PE 18:3_20:4

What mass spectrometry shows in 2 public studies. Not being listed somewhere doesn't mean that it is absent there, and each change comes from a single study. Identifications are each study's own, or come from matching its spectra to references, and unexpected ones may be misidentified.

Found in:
skeletal muscle (Danio rerio) [1 study]
mPDAC1 cells (Mus musculus) [1 study]
pancreatic cancer cells (Mus musculus) [1 study]

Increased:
alpha-eleostearic acid (50 uM, 24 h) vs vehicle, in RPMI — mouse pancreatic ductal adenocarcinoma mPDAC1 cells cultured in RPMI — 31× (n=3)
alpha-eleostearic acid (50 uM, 24 h) vs vehicle, in TIFM — mouse pancreatic ductal adenocarcinoma mPDAC1 cells cultured in tumor interstitial fluid medium (TIFM) — 90× (n=3)
alpha-eleostearic acid (50 uM, 24 h) vs vehicle, in TIFM plus arginine — mouse pancreatic ductal adenocarcinoma mPDAC1 cells cultured in TIFM supplemented with arginine (1.149 mM) — 38× (n=3)
tung oil-BSA vs fatty acid-free BSA, cells in RPMI — mouse mPDAC1 pancreatic cancer cells cultured in RPMI — 14× (n=3)
tung oil-BSA vs fatty acid-free BSA, cells in TIFM — mouse mPDAC1 pancreatic cancer cells cultured in TIFM (tumor interstitial fluid medium) — 36× (n=3)